maoc-1 (MAO-C-like dehydratase domain) in Caenorhabditis elegans [Q19058]

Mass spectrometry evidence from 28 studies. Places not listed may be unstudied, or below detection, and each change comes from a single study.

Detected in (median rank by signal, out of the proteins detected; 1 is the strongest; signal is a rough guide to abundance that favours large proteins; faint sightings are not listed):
- intestine; #320 of 2100 (1 study)
- larva; #480 of 3300 (1 study)
- dauer larva; #490 of 3100 (1 study)
- whole animal; #720 of 4700 (4 studies, 450 to 910)
- whole organism; #690 of 4100 (6 studies, 490 to 1100)
- whole body; #920 of 4700 (7 studies, 490 to 1400)
- gonad; #700 of 2500 (1 study)
- whole worm; #540 of 1400 (1 study)
- young adult; #1100 of 4900 (3 studies, 690 to 1200)
- L4 larva; #880 of 1700 (1 study)
- adult worm; #1000 of 2100 (1 study)
- embryo; #1100 of 1900 (1 study)

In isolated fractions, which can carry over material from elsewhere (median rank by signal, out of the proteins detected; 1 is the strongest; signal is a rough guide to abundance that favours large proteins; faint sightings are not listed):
- whole-animal lysate, soluble fraction; #460 of 4000 (1 study)
- whole-animal lysate, insoluble fraction; #510 of 2700 (1 study)
- whole animal, insoluble fraction; #630 of 3900 (1 study)
- whole animal, polysomes; #570 of 2900 (1 study)

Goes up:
- adult day 10 vs adult day 1 — single whole adult Caenorhabditis elegans worms — 1.9× (n=10)
- added Sip1 vs no added chaperone — insoluble fraction of lysate from non-synchronized hsp-17 deletion Caenorhabditis elegans heated at 37 °C — 2.4× (n=4)

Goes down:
- day 5 vs day 1 of adulthood, wild type — whole adult C. elegans worms — 1.8× (n=4)
- 200 µg/mL silica nanoparticles vs water mock control — whole 4-day-old adult Caenorhabditis elegans EG1285 unc-47p::GFP GABAergic reporter worms — 1.6× (n=6)

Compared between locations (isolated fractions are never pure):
- gonad vs intestine, single-worm tissue — Caenorhabditis elegans — 3.7× lower (n=6)
- gonad vs intestine, tissue pooled from five worms — Caenorhabditis elegans — 7.2× lower (n=4)
- gonad vs intestine — Caenorhabditis elegans — 13× lower (n=3)